== JAG2 (Protein jagged-2) in Homo sapiens ==

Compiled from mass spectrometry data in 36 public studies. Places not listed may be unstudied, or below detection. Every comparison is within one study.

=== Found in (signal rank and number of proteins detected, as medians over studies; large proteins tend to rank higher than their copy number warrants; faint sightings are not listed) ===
blood outgrowth endothelial cells: no. 1700 of 8300 (1 study)
COR-L24 cells: no. 2300 of 8500 (1 study)
cardiac endothelial cells: no. 2400 of 8400 (1 study)
lung endothelial cells: no. 3000 of 8500 (1 study)
aortic endothelial cells: no. 3200 of 8600 (1 study)
kidney endothelial cells: no. 3200 of 8500 (1 study)
liver endothelial cells: no. 3300 of 8400 (1 study)
brain endothelial cells: no. 3400 of 8500 (1 study)
HUVEC: no. 3700 of 8500 (1 study)
WaGa cells (Homo sapiens with Merkel cell polyomavirus): no. 2600 of 4200 (1 study)
HAP1 cells: no. 3700 of 7100 (1 study)
JJN-3 cells: no. 4300 of 8400 (1 study)
KBM-7 cells: no. 4100 of 7500 (1 study)
HaCaT cells (Homo sapiens with Human alphaherpesvirus 1): no. 4500 of 6600 (1 study)
Merkel cell carcinoma xenograft tumor (Homo sapiens with Mus musculus): no. 5700 of 11000 (1 study)
HaCaT cells: no. 5000 of 7500 (2 studies, 4500 to 5400)
endothelial colony forming cells: no. 5300 of 8300 (1 study)
SW480 cells: no. 5200 of 7900 (1 study)
HCT116 cells: no. 5400 of 8500 (4 studies, 4000 to 5900)
NCI-H929 cells: no. 5500 of 8500 (1 study)
SW620 cells: no. 5500 of 7900 (1 study)

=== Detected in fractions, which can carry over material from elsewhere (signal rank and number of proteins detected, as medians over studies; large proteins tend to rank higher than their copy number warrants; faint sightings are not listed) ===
HaCaT cells, cell surface: no. 230 of 1100 (1 study)
blood plasma, depleted of abundant proteins: no. 650 of 2600 (2 studies, 600 to 690)
HEK293T cells, extracellular vesicles: no. 650 of 2500 (1 study)

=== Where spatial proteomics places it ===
nuclear outer membrane-endoplasmic reticulum membrane network: HEK293 cells

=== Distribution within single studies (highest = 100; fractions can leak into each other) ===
upper aerodigestive tract cancer cell lines 100, biliary tract cancer cell lines 70, esophagus cancer cell lines 68, liver cancer cell lines 56, down to autonomic ganglia cancer cell lines 7
HCC1143 cells 100, BT-20 cells 43, HCC38 cells 42, T47D cells 39, down to CAL-51 cells 26
HCC2157 cells 100, SUM185PE cells 99, MDA-MB-453 cells 91, HCC1937 cells 68, down to MDA-MB-231 cells 37
COR-L24 cells 100, KYSE-270 cells 4, TT cells 4

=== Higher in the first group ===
human iPSC-derived cells carrying doxycycline-inducible NGN2, cultured feeder-free | day 7 of neuronal induction vs undifferentiated iPSCs | quantified only in Day 7 neurons (n=3)
human iPSC-derived cells carrying doxycycline-inducible NGN2, cultured feeder-free | day 14 of neuronal induction vs undifferentiated iPSCs | quantified only in Day 14 neurons (n=3)
human induced pluripotent stem cells differentiated into keratinocytes in culture | passage 0 vs day 17 of differentiation | 3.9x (n=5)
human Ff-I01 iPSCs differentiated into hepatocyte-like cells in 2D culture | day 17 of differentiation vs day 0 iPSCs | 6x (n=2)
human JMSU1 bladder cancer cells | erdafitinib-resistant vs parental | 1.5x (n=3)
lysosomes isolated by Lyso-IP from human K562 CRISPRi cells (total lysosomal extract) | MYLIP knockdown vs non-targeting control | 1.5x (n=3)
lysosomes isolated by Lyso-IP from human K562 CRISPRi cells (total lysosomal extract) | ATP6V1E1 knockdown vs non-targeting control | 1.8x (n=3)
early-stage non-small cell lung cancer tumours | squamous cell carcinoma vs adenocarcinoma | 1.3x (n=32)
early-stage non-small cell lung cancer tumours | large cell neuroendocrine carcinoma vs adenocarcinoma | 1.4x (n=10)
human MDA-MB-231 breast cancer cells | palbociclib (7 days) vs DMSO, in serum-containing medium | 1.5x (n=2)
primary human retinal endothelial cells | miR-143 mimic vs scrambled control miRNA | 3.5x (n=4)

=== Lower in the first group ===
cultured human brain endothelial cells | interferon gamma vs untreated | 1.6x (n=3)
cultured human cells | covalent PIN1 inhibitor CL41 vs DMSO | 1.6x (n=2)
cultured human cells | covalent PIN1 inhibitor CL71 vs DMSO | 2x (n=2)
cultured human cells | covalent PIN1 inhibitor CL74 vs DMSO | 1.5x (n=2)
human HFFF-TERT fibroblasts, cell-surface glycoprotein enrichment | vaccinia virus infection (18 h) vs mock | 1.9x (n=2)
cell surface of human HF-TERT fibroblasts infected with HCMV for 72 h | HCMV lacking UL148 and UL148D vs wild-type HCMV | 2.3x (n=2)

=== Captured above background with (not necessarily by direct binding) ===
BirA*-FLAG bait BioID streptavidin pull-downs from human Flp-In T-REx 293 cells | Kir2.1 wild-type BioID vs transmembrane control BioID | 3.9x (n=3)
BirA*-FLAG bait BioID streptavidin pull-downs from human Flp-In T-REx 293 cells | Kir2.1 Δ314-315 mutant BioID vs transmembrane control BioID | 2.9x (n=3)

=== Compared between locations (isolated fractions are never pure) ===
Homo sapiens | blood outgrowth endothelial cells vs umbilical vein endothelial cells, both untreated | 2.9x higher (n=3)
Homo sapiens cell surface | RS4;11 B-ALL cells vs EBV B lymphoblastoid cells | quantified only in RS4;11 (n=3)

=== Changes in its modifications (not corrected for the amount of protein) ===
S1123 phosphorylation (Q9Y219): human ML-1 cells | 10% serum (10 min) vs untreated | 2.2x higher (n=4)
S1208 phosphorylation (Q9Y219): human BL-2 Burkitt lymphoma cells | 30 min anti-IgM stimulation vs unstimulated, both with DMSO solvent | 1.7x lower (n=2)